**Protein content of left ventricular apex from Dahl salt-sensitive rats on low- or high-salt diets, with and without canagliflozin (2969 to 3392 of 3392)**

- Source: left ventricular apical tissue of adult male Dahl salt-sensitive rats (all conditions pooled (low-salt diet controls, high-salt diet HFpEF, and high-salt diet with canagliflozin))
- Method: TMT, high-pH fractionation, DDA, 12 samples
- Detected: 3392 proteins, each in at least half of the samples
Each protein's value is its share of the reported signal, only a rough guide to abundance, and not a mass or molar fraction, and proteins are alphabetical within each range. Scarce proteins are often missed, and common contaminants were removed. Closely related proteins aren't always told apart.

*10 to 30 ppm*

| gene name | protein |
| --- | --- |
| Aamp | Aamp protein |
| Abi3bp | ABI family member 3-binding protein |
| Abra | Actin-binding Rho-activating protein |
| Acbd6 | Acyl-CoA-binding domain-containing protein 6 |
| Acot8 | Acyl-coenzyme A thioesterase 8 |
| Actr10 | ARP10 actin-related protein 10 homolog (S. cerevisiae) |
| Actr1a | Alpha-centractin |
| Adamtsl5 | ADAMTS-like 5 |
| Adgrf5 | Adhesion G protein-coupled receptor F5 |
| Agfg1 | Arf-GAP domain and FG repeat-containing protein 1 |
| Agpat2 | 1-acyl-sn-glycerol-3-phosphate acyltransferase |
| Aif1l | Allograft inflammatory factor 1-like |
| Aimp2 | Aminoacyl tRNA synthase complex-interacting multifunctional protein 2 |
| Akap13 | A-kinase anchor protein 13 |
| Akap9 | A-kinase-anchoring protein 9 |
| Akr1e2 | 1,5-anhydro-D-fructose reductase |
| Aldoc | Fructose-bisphosphate aldolase C |
| Angel2 | Angel homolog 2 |
| Ankrd13a | Ankyrin repeat domain 13a |
| Apoc2 | Apolipoprotein C-II |
| Arap1 | ArfGAP with RhoGAP domain, ankyrin repeat and PH domain 1 |
| Arglu1 | Arginine and glutamate-rich protein 1 |
| Arhgap17 | Rho GTPase-activating protein 17 |
| Arhgap18 | Rho GTPase activating protein 18 (Predicted), isoform CRA_a |
| Arhgef10l | Rho guanine nucleotide exchange factor (GEF) 10-like |
| Arhgef12 | Rho guanine nucleotide exchange factor 12 |
| Arhgef17 | Rho guanine nucleotide exchange factor (GEF) 17 |
| Arhgef37 | Rho guanine nucleotide exchange factor 37 |
| Armh3 | Armadillo-like helical domain-containing 3 |
| Art4 | NAD(P)(+)--arginine ADP-ribosyltransferase |
| Arvcf | Splicing regulator ARVCF |
| Asap2 | ArfGAP with SH3 domain, ankyrin repeat and PH domain 2 |
| Atp8a1 | Phospholipid-transporting ATPase |
| Baiap2 | BAR/IMD domain-containing adapter protein 2 |
| Bnip3 | BCL2-interacting protein 3 |
| Brcc3 | Lys-63-specific deubiquitinase BRCC36 |
| Bsdc1 | BSD domain-containing 1 |
| Btnl9 | Butyrophilin-like 9 |
| C1r | C1r protein |
| C4bpb | C4b-binding protein beta chain |
| Camk2a | Calcium/calmodulin-dependent protein kinase type II subunit alpha |
| Cbx5 | Cbx5 protein |
| Ccdc167 | Coiled-coil domain-containing 167 |
| Ccdc22 | Coiled-coil domain-containing protein 22 |
| Ccpg1 | Cell cycle progression 1 |
| Cd38 | ADP-ribosyl cyclase/cyclic ADP-ribose hydrolase 1 |
| Cd44 | CD44 antigen |
| Cdc42ep1 | Cdc42 effector protein 1 |
| Cdipt | CDP-diacylglycerol--inositol 3-phosphatidyltransferase |
| Cfp | Complement factor properdin |
| Cherp | Calcium homeostasis endoplasmic reticulum protein |
| Chtop | Chromatin target of PRMT1 protein |
| Cirbp | Cold-inducible RNA-binding protein |
| Clec10a | C-type lectin domain family 10 member A |
| Cma1 | Chymase |
| Cog1 | Cog1 protein |
| Cog6 | Conserved oligomeric Golgi complex subunit 6 |
| Col1a2 | Collagen alpha-2(I) chain |
| Commd2 | COMM domain containing 2 (Predicted), isoform CRA_c |
| Commd3 | COMM domain-containing protein 3 |
| Commd5 | COMM domain-containing protein 5 |
| Coq10b | Coenzyme Q-binding protein COQ10 homolog B, mitochondrial |
| Coro7 | Coronin-7 |
| Cox18 | Cytochrome c oxidase assembly factor COX18 |
| Cpd | Carboxypeptidase D |
| Csnk1d | Casein kinase I isoform delta |
| Cstf2 | Cleavage stimulation factor subunit 2 |
| Ctbp2 | C-terminal-binding protein 2 |
| Ctsf | Cathepsin F |
| Cyp4f5 | Cytochrome P450 4F5 |
| Cyth1/Cyth3 | Cytohesin-1 |
| Dapk3 | Death-associated protein kinase 3 |
| Dcaf8 | DDB1- and CUL4-associated factor 8 |
| Dcps | m7GpppX diphosphatase |
| Ddx58 | DEAD (Asp-Glu-Ala-Asp) box polypeptide 58 (Predicted) |
| Dhrsx | Dehydrogenase/reductase X-linked |
| Dock9 | Dedicator of cytokinesis protein 9 |
| Dohh | Deoxyhypusine hydroxylase |
| Dpm1 | Dolichol-phosphate mannosyltransferase subunit 1 |
| Dtd1 | D-aminoacyl-tRNA deacylase |
| Dynlt3 | Dynein light chain Tctex-type 3 |
| Ears2 | Glutamyl-tRNA synthetase 2, mitochondrial |
| Ece1 | Endothelin-converting enzyme 1 |
| Ecsit | Evolutionarily conserved signaling intermediate in Toll pathway, mitochondrial |
| Edc3 | Enhancer of mRNA-decapping 3 |
| Eef1e1 | Eukaryotic translation elongation factor 1 epsilon 1 |
| Eepd1 | Endonuclease/exonuclease/phosphatase family domain-containing protein 1 |
| Efnb3 | Ephrin B3 |
| Egflam | Pikachurin |
| Ehbp1 | EH domain-binding protein 1 |
| Eif4g3 | Eukaryotic translation initiation factor 4 gamma, 3 |
| Elp2 | Elongator complex protein 2 |
| Elp3 | Elongator complex protein 3 |
| Elp5 | Elongator complex protein 5 |
| Emd | Emerin |
| Engase | Endo-beta-N-acetylglucosaminidase |
| Enpp3 | Ectonucleotide pyrophosphatase/phosphodiesterase family member 3 |
| Entpd5 | Ectonucleoside triphosphate diphosphohydrolase 5 |
| Eral1 | GTPase Era, mitochondrial |
| Ethe1 | ETHE1, persulfide dioxygenase |
| Exoc6 | Exocyst complex component 6 |
| Exoc8 | Exocyst complex component 8 |
| F13b | Coagulation factor XIII B chain |
| F1M1R0 | IGv domain-containing protein |
| Faf1 | FAS-associated factor 1 |
| Fam120b | Family with sequence similarity 120B |
| Fam25a | Family with sequence similarity 25, member A |
| Fbxo7 | F-box only protein 7 |
| Fcn1 | Ficolin-1 |
| Fdx2 | Ferredoxin 2 |
| Fermt3 | Fermitin family member 3 |
| Fgl1 | Fibrinogen-like protein 1 |
| Fmc1 | Protein FMC1 homolog |
| Focad | Focadhesin |
| Galk2 | N-acetylgalactosamine kinase |
| Galm | Galactose mutarotase |
| Gapvd1 | GTPase-activating protein and VPS9 domains 1 |
| Gfer | FAD-linked sulfhydryl oxidase ALR |
| Gfod1 | Glucose-fructose oxidoreductase domain-containing 1 |
| Gga1 | Golgi-associated, gamma adaptin ear-containing, ARF-binding protein 1 |
| Glrx | Glutaredoxin-1 |
| Gnb5 | Guanine nucleotide-binding protein subunit beta-5 |
| Golga2 | Golgin subfamily A member 2 |
| Golga5 | Golgin subfamily A member 5 |
| Golt1b | Golgi transport 1B |
| Gucy1b1 | Guanylate cyclase soluble subunit beta-1 |
| H1-1 | Histone H1.1 |
| H1fx | H1 histone family, member X |
| Hacl1 | 2-hydroxyacyl-CoA lyase 1 |
| Hax1 | HCLS1-associated protein X-1 |
| Hcfc1 | Host cell factor 1 |
| Hif1an | Hif1an protein |
| Hint3 | Adenosine 5'-monophosphoramidase HINT3 |
| Hsd17b12 | Very-long-chain 3-oxoacyl-CoA reductase |
| Hspa12a | Heat shock 70kDa protein 12A (Predicted), isoform CRA_a |
| Htatsf1 | HIV TAT specific factor 1 (Predicted) |
| Htt | Huntingtin |
| Ifi47 | Ifi47 protein |
| Igfbp7 | Insulin-like growth factor binding protein 7 |
| Inf2 | Uncharacterized protein |
| Ipo11 | Importin 11 |
| Irf2bpl | Probable E3 ubiquitin-protein ligase IRF2BPL |
| Jam2 | Junctional adhesion molecule 2 |
| Jpt1 | Jupiter microtubule associated homolog 1 |
| Kif1b | Kinesin-like protein KIF1B |
| Kpna3 | Importin subunit alpha |
| Kti12 | Protein KTI12 homolog |
| L1cam | Neural cell adhesion molecule L1 |
| Lgals3bp | Galectin-3-binding protein |
| Lims2 | LIM and senescent cell antigen-like-containing domain protein |
| Lipa | Lysosomal acid lipase/cholesteryl ester hydrolase |
| Lipt2 | Putative lipoyltransferase 2, mitochondrial |
| Lnpk | Limb and neural patterns |
| LOC100911130 | Mitochondrial import inner membrane translocase subunit TIM17 |
| LOC365839 | Elongator complex protein 4 |
| Lpin1 | Lipin 1 |
| Lrpap1 | Alpha-2-macroglobulin receptor-associated protein |
| Lsm14a | LSM14A mRNA-processing body assembly factor |
| Luzp1 | Leucine zipper protein 1 |
| Lyrm2 | LYR motif-containing protein 2 |
| M0R9U2 | Ig-like domain-containing protein |
| Mafg | Transcription factor MafG |
| Mcrip2 | MAPK-regulated co-repressor-interacting protein 2 |
| Mfap4 | Microfibril-associated protein 4 |
| MGC95210 | Mitochondrial nucleoid associated protein 1 |
| Mical3 | Microtubule-associated monooxygenase, calponin and LIM domain-containing 3 |
| Mief1 | Mitochondrial dynamics protein MID51 |
| Mindy1 | Ubiquitin carboxyl-terminal hydrolase MINDY-1 |
| Mink1 | Misshapen-like kinase 1 |
| Mlst8 | Target of rapamycin complex subunit LST8 |
| Mocs3 | Adenylyltransferase and sulfurtransferase MOCS3 |
| Mpdu1 | Mannose-P-dolichol utilization defect 1 protein |
| Mprip | Myosin phosphatase Rho-interacting protein |
| Mrpl14 | Large ribosomal subunit protein uL14m |
| Mrpl30 | Large ribosomal subunit protein uL30m |
| Mrpl42 | Large ribosomal subunit protein mL42 |
| Mrps18a | Mitochondrial ribosomal protein S18A |
| Mrps21 | Mitochondrial ribosomal protein S21 |
| Mta2 | Metastasis-associated 1 family, member 2 |
| Mtrf1l | Peptide chain release factor 1-like, mitochondrial |
| Mtus1 | Microtubule-associated tumor suppressor 1 homolog |
| Mtus2 | Microtubule-associated scaffold protein 2 |
| Myo1e | Unconventional myosin-Ie |
| Neurl2 | Neuralized E3 ubiquitin protein ligase 2 |
| Nfkb1 | Nuclear factor NF-kappa-B p105 subunit |
| Nkiras2 | NFKB inhibitor-interacting Ras-like 2 |
| Nme3 | Nucleoside diphosphate kinase |
| Nrbp1 | Nuclear receptor binding protein |
| Nrbp2 | Nuclear receptor-binding protein 2 |
| Nsun2 | NOL1/NOP2/Sun domain family, member 2 (Predicted) |
| Nt5c3b | 7-methylguanosine phosphate-specific 5'-nucleotidase |
| Nubpl | Nucleotide-binding protein-like |
| Nucb2 | Nucleobindin-2 |
| Nudt16 | Nudix (Nucleoside diphosphate linked moiety X)-type motif 16 (Predicted), isoform CRA_a |
| Nup133 | Nucleoporin 133 |
| Nup188 | Nucleoporin 188 |
| Nup205 | Nucleoporin 205 |
| Nup35 | Nucleoporin NUP35 |
| Odr4 | Odr-4 GPCR localization factor homolog |
| Olfml1 | Olfactomedin-like protein 1 |
| Ormdl3 | ORM1-like protein 3 |
| Osgepl1 | tRNA N6-adenosine threonylcarbamoyltransferase, mitochondrial |
| Parp14 | Poly [ADP-ribose] polymerase |
| Pcbd1 | Pterin-4-alpha-carbinolamine dehydratase |
| Pcbp3 | Poly(rC)-binding protein 3 |
| Pcm1 | Pericentriolar material 1 |
| Pcmtd1 | Protein-L-isoaspartate (D-aspartate) O-methyltransferase domain-containing 1 |
| Pdcd4 | Programmed cell death protein 4 |
| Pdgfrb | Platelet-derived growth factor receptor beta |
| Pdss1 | Uncharacterized protein |
| Pef1 | Peflin |
| Pex1 | Peroxisomal biogenesis factor 1 |
| Pex3 | Peroxisomal biogenesis factor 3 |
| Pex6 | Peroxisomal ATPase PEX6 |
| Pfn2 | Profilin-2 |
| Pggt1b | Geranylgeranyl transferase type-1 subunit beta |
| Pik3c2a | Phosphatidylinositol 3-kinase, C2 domain containing, alpha polypeptide (Predicted), isoform CRA_a |
| Pik3c3 | Phosphatidylinositol 3-kinase catalytic subunit type 3 |
| Pip4p1 | Type 1 phosphatidylinositol 4,5-bisphosphate 4-phosphatase |
| Pitpnm2 | Phosphatidylinositol transfer protein, membrane-associated 2 |
| Plekhb2 | Pleckstrin homology domain containing, family B (Evectins) member 2 (Predicted), isoform CRA_b |
| Plod3/Plod2 | Multifunctional procollagen lysine hydroxylase and glycosyltransferase LH3 |
| Plxnb1 | Plexin B1 |
| Plxnb2 | Plexin B2 |
| Pnpla2 | Patatin-like phospholipase domain-containing protein 2 |
| Pofut2 | Protein O-fucosyltransferase 2 |
| Poglut3 | Protein O-glucosyltransferase 3 |
| Ppm1g | Protein phosphatase 1G |
| Ppme1 | Protein phosphatase methylesterase 1 |
| Ppox | Protoporphyrinogen oxidase |
| Ppp1r2 | Protein phosphatase inhibitor 2 |
| Ppp6r2 | Protein phosphatase 6, regulatory subunit 2 |
| Prkaa1 | 5'-AMP-activated protein kinase catalytic subunit alpha-1 |
| Prkra | Interferon-inducible double-stranded RNA-dependent protein kinase activator A |
| Psmf1 | Proteasome inhibitor PI31 subunit |
| Ptbp3 | Polypyrimidine tract-binding protein 3 |
| Ptk2 | Focal adhesion kinase 1 |
| Ptpn23 | Tyrosine-protein phosphatase non-receptor type 23 |
| Rab27a | Ras-related protein Rab-27A |
| Rab28 | Ras-related protein Rab-28 |
| Rab5a | Ras-related protein Rab-5A |
| Rabep2 | Rab GTPase-binding effector protein 2 |
| Rabl6 | RAB, member RAS oncogene family-like 6 |
| Rae1 | mRNA export factor |
| Ralgapb | Ral GTPase-activating protein subunit beta |
| Rars2 | Arginyl-tRNA synthetase 2, mitochondrial |
| Rasa1 | Ras GTPase-activating protein 1 |
| Rasa4 | RAS p21 protein activator 4 |
| Rasal2 | RAS protein activator-like 2 |
| Rasip1 | Ras interacting protein 1 (Predicted), isoform CRA_a |
| Raver1 | Ribonucleoprotein PTB-binding 1 |
| Rbm19 | RNA-binding motif protein 19 |
| Rbp4 | Retinol-binding protein 4 |
| Renbp | N-acylglucosamine 2-epimerase |
| Rhob | Rho-related GTP-binding protein RhoB |
| Ric8a | Chaperone Ric-8A |
| Ripor2/Ftl1 | Rho family-interacting cell polarization regulator 2 |
| Rnf207 | Ring finger protein 207 |
| Rnf31 | Ring finger protein 31 |
| S100a11 | Protein S100-A11 |
| Sar1a | SAR1 gene homolog A (S. cerevisiae), isoform CRA_b |
| Sart1 | U4/U6.U5 tri-snRNP-associated protein 1 |
| Sbf1 | SET-binding factor 1 |
| Sdf2l1 | Stromal cell-derived factor 2-like 1 |
| Sec13 | Protein SEC13 homolog |
| Sec24d | SEC24 homolog D, COPII coat complex component |
| Selenoi | Selenoprotein I |
| Septin4 | Septin-4 |
| Setd3 | Actin-histidine N-methyltransferase |
| Skiv2l | Superkiller viralicidic activity 2-like (S. cerevisiae) |
| Slain2 | SLAIN motif family, member 2 |
| Slc12a2 | Solute carrier family 12 member 2 |
| Slc12a4/Slc12a5 | Solute carrier family 12 member 4 |
| Slc25a1 | Tricarboxylate transport protein, mitochondrial |
| Slc25a29 | Mitochondrial basic amino acids transporter |
| Slc25a35 | Similar to solute carrier family 25, member 35, isoform CRA_a |
| Slc25a44 | Solute carrier family 25, member 44 |
| Slc44a1 | Choline transporter-like protein 1 |
| Sncg | Gamma-synuclein |
| Snrpd1 | Small nuclear ribonucleoprotein Sm D1 |
| Sort1 | Sortilin |
| Spcs3 | Signal peptidase complex subunit 3 |
| Srsf5 | Serine/arginine-rich splicing factor 5 |
| Srsf6 | Serine/arginine-rich splicing factor 6 |
| Stbd1 | Starch-binding domain-containing protein 1 |
| Strn | Striatin |
| Stt3b | Dolichyl-diphosphooligosaccharide--protein glycosyltransferase subunit STT3B |
| Stx16 | Syntaxin 16 |
| Stx6 | Syntaxin-6 |
| Stxbp6 | Syntaxin-binding protein 6 |
| Supt16h | SPT16 homolog, facilitates chromatin-remodeling subunit |
| Susd2 | Susd2 protein |
| Syap1 | Synapse associated protein 1 |
| Sympk | Symplekin |
| Synj1 | Synaptojanin-1 |
| Syp | Synaptophysin |
| Sypl1 | Synaptophysin-like 1 |
| Tbc1d9b | Tbc1d9b protein |
| Tcerg1 | Tcerg1 protein |
| Thbd | Thrombomodulin |
| Them6 | Protein THEM6 |
| Thg1l | Probable tRNA(His) guanylyltransferase |
| Timm10b | Mitochondrial import inner membrane translocase subunit Tim10 B |
| Timm23 | Mitochondrial import inner membrane translocase subunit Tim23 |
| Tmco1 | Calcium load-activated calcium channel |
| Tmem245 | Transmembrane protein 245 |
| Tmem70 | Similar to RIKEN cDNA 2210416J16 (Predicted), isoform CRA_b |
| Tmod2 | Tropomodulin-2 |
| Tnks1bp1 | Tankyrase 1-binding protein 1 |
| Tp53rk | RCG32142, isoform CRA_b |
| Trak2 | Trafficking kinesin-binding protein 2 |
| Trappc1 | Trafficking protein particle complex subunit 1 |
| Trappc11 | Trafficking protein particle complex 11 |
| Trappc12 | Trafficking protein particle complex 12 |
| Trappc13 | Trafficking protein particle complex subunit 13 |
| Trappc5 | Trafficking protein particle complex subunit 5 |
| Tsc2 | Tuberin |
| Tsc22d1 | TSC22 domain family protein 1 |
| Twf1 | Twinfilin-1 |
| Txlna | Taxilin alpha |
| Ubap2 | Ubiquitin-associated protein 2 |
| Ube2f | NEDD8-conjugating enzyme UBE2F |
| Ubfd1 | Ubfd1 protein |
| Ubqln4 | Ubiquilin 4 |
| Ubr1 | E3 ubiquitin-protein ligase |
| Ubtf | Nucleolar transcription factor 1 |
| Ufc1 | Ubiquitin-fold modifier-conjugating enzyme 1 |
| Ugdh | UDP-glucose 6-dehydrogenase |
| Ulk2 | Unc-51-like autophagy-activating kinase 2 |
| Usp19 | Ubiquitin carboxyl-terminal hydrolase 19 |
| Vac14 | Protein VAC14 homolog |
| Vamp8 | Vesicle-associated membrane protein 8 |
| Vars2 | Valine--tRNA ligase, mitochondrial |
| Vps18 | VPS18 core subunit of CORVET and HOPS complexes |
| Vps39 | VPS39 subunit of HOPS complex |
| Vps4b | Vacuolar protein sorting 4 homolog B |
| Vti1a | Vesicle transport through interaction with t-SNAREs homolog 1A |
| Washc2 | WASH complex subunit 2 |
| Washc5 | WASH complex subunit 5 |
| Wdr44 | WD repeat-containing protein 44 |
| Xpnpep3 | Xaa-Pro aminopeptidase 3 |
| Xylb | Xylulose kinase |
| Yes1 | Tyrosine-protein kinase Yes |
| Zc3h15 | Zinc finger CCCH domain-containing protein 15 |
| Zfr | Zinc finger RNA-binding protein |
| Zfyve1 | Zinc finger FYVE-type-containing 1 |
| Znrd2 | Mammary tumor virus receptor 2, isoform CRA_a |

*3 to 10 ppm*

| gene name | name |
| --- | --- |
| Agpat1 | 1-acyl-sn-glycerol-3-phosphate acyltransferase |
| Ankrd17 | Ankyrin repeat domain 17 |
| Apip | Methylthioribulose-1-phosphate dehydratase |
| Arl1 | ADP-ribosylation factor-like protein 1 |
| Arl15 | ADP-ribosylation factor-like GTPase 15 |
| Atp6v1d | ATPase H+-transporting V1 subunit D |
| Azgp1 | Zinc-alpha-2-glycoprotein |
| Bcar1 | Breast cancer anti-estrogen resistance protein 1 |
| Bola1 | BolA family member 1 |
| Casp7 | Caspase 7, isoform CRA_c |
| Cd5l | CD5 antigen-like |
| Coa4 | Chchd8 protein |
| Col12a1 | Collagen alpha-1(XII) chain |
| Ddx18 | RNA helicase |
| Dhrs1 | Dehydrogenase/reductase (SDR family) member 1 |
| Dock7 | Dedicator of cytokinesis 7 |
| Dpp9 | Dipeptidyl peptidase 9 |
| Eif4ebp1 | Eukaryotic translation initiation factor 4E-binding protein 1 |
| Elac2 | Zinc phosphodiesterase ELAC protein 2 |
| Gaa | Lysosomal alpha-glucosidase |
| Gfpt1 | Glutamine--fructose-6-phosphate aminotransferase [isomerizing] 1 |
| Git2 | ARF GTPase-activating protein GIT2 |
| Gpr107 | Protein GPR107 |
| Habp4 | Intracellular hyaluronan-binding protein 4 |
| Hdhd3 | Haloacid dehalogenase-like hydrolase domain-containing 3 |
| Itpr2/Itpr1 | Inositol 1,4,5-trisphosphate-gated calcium channel ITPR2 |
| LOC688286 | Similar to threonine aldolase 1 |
| Lonp2 | Lon protease homolog 2, peroxisomal |
| Lsm8 | U6 snRNA-associated Sm-like protein LSm8 |
| Man2b1 | Alpha-mannosidase |
| Mfap5 | Microfibril-associated protein 5 |
| Mgrn1 | E3 ubiquitin-protein ligase MGRN1 |
| Miga2 | Mitoguardin 2 |
| Mospd2 | Motile sperm domain-containing 2 |
| Mrpl23 | Large ribosomal subunit protein uL23m |
| Myo1d | Unconventional myosin-Id |
| Nagk | N-acetyl-D-glucosamine kinase |
| Necap2 | Adaptin ear-binding coat-associated protein 2 |
| Nfib | Nuclear factor 1 |
| Nup54 | Nuclear pore complex protein Nup54 |
| P33monox | Putative monooxygenase p33MONOX |
| P3h1 | Prolyl 3-hydroxylase 1 |
| Pafah2 | Platelet-activating factor acetylhydrolase 2, cytoplasmic |
| Pgam5 | Serine/threonine-protein phosphatase PGAM5, mitochondrial |
| Pigt | Phosphatidylinositol glycan anchor biosynthesis, class T |
| Plbd2 | Putative phospholipase B-like 2 |
| Prkce | Protein kinase C epsilon type |
| Psmg1 | Down syndrome critical region homolog 2 (Human) (Predicted), isoform CRA_b |
| Rdh11 | Retinol dehydrogenase 11 |
| Rpa1 | Replication protein A subunit |
| Samhd1 | SAM and HD domain-containing deoxynucleoside triphosphate triphosphohydrolase 1 |
| Scfd2 | Sec1 family domain-containing 2 |
| Slc25a19 | Mitochondrial thiamine pyrophosphate carrier |
| Smu1 | WD40 repeat-containing protein SMU1 |
| Tbcc | Tubulin folding cofactor C |
| Tigar | RCG30218, isoform CRA_b |
| Top3b | DNA topoisomerase |
| Trabd | Similar to RIKEN cDNA 5730502D15 gene (Predicted) |
| Trmu | Mitochondrial tRNA-specific 2-thiouridylase 1 |
| Ube2g1 | Ubiquitin-conjugating enzyme E2 G1 |
| Ube4b | Ubiquitination factor E4B |
| Ubxn1 | UBX domain-containing protein 1 |
| Vkorc1l1 | Vitamin K epoxide reductase complex subunit 1-like protein 1 |
| Ythdc2 | YTH domain-containing 2 |

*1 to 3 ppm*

| gene | description |
| --- | --- |
| Abcb1 | ATP-dependent translocase ABCB1 |
| Cep170 | CEP170_C domain-containing protein |
| Csdc2 | Cold shock domain-containing protein C2 |
| Exoc5 | Exocyst complex component 5 |
| Gnpat | Dihydroxyacetone phosphate acyltransferase |
| Gsdmd | Gasdermin D |
| Igfals | Insulin-like growth factor-binding protein complex acid labile subunit |
| Impact | Protein IMPACT |
| Ppfia3/Ppfia4 | Liprin-alpha-3 |
| Smarca2 | SWI/SNF-related, matrix-associated, actin-dependent regulator of chromatin, subfamily a, member 2 |
| Tcea1 | Transcription elongation factor A protein 1 |
| Ttc39c | Tetratricopeptide repeat protein 39C |
| Vps33a | Vacuolar protein sorting-associated protein 33A |